== ALA1 (Alanine--tRNA ligase), Neurospora crassa [Q7SHP9] ==

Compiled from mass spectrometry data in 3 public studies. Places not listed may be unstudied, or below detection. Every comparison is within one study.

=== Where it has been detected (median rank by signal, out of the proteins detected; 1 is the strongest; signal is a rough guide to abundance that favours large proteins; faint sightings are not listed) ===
- mycelium	no. 43 of 3600 (1 study)
- conidia	no. 74 of 3600 (1 study)
- cultured cells	no. 130 of 3200 (2 studies, 61 to 190)